Title: SPCC1672.11c (Probable cation-transporting ATPase C1672.11c), Schizosaccharomyces pombe

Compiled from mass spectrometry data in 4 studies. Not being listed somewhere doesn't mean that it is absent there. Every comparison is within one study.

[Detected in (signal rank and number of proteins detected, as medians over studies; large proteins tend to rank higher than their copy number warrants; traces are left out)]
- cultured cells  #1300 of 3000 (2 studies, 1100 to 1400)

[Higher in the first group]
- phosphate-free medium for 12 h vs before starvation, in Schizosaccharomyces pombe whole-cell lysates: 1.3-fold
- phosphate-free medium for 24 h vs before starvation, in Schizosaccharomyces pombe whole-cell lysates: 1.4-fold

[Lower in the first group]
- thiamine (4 h, slp1 repression) vs 0 h, in fission yeast p41-nmt1:slp1 cells grown in EMM: 2.1-fold (n=4)
- thiamine (5 h, slp1 repression) vs 0 h, in fission yeast p41-nmt1:slp1 cells grown in EMM: 1.5-fold (n=4)
- thiamine (6 h, slp1 repression) vs 0 h, in fission yeast p41-nmt1:slp1 cells grown in EMM: 2-fold (n=4)
- phosphate starvation for 12 h vs phosphate-replete medium, in culture medium of Schizosaccharomyces pombe cells grown in defined synthetic medium for 12 h: 1.5-fold (n=3)